RAB5C, Ras-related protein Rab-5C in Gallus gallus [Q98932]

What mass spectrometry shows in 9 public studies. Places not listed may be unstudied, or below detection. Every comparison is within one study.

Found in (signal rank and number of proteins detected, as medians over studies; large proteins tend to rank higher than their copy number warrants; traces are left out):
* liver  #340 of 5300 (1 study)
* DF-1 cells (Gallus gallus with Infectious bursal disease virus)  #320 of 2900 (1 study)
* DF-1 cells  #320 of 2800 (1 study)
* brain  #1200 of 6300 (1 study)
* embryonic fibroblasts  #1000 of 2300 (1 study)
* midbrain  #1700 of 5800 (1 study)
* DT40 cells  #1700 of 5100 (2 studies, 1000 to 2300)
* upper beak epithelium  #980 of 1500 (1 study)
* bursa of Fabricius (Gallus gallus with Reticuloendotheliosis virus)  #2700 of 5600 (1 study)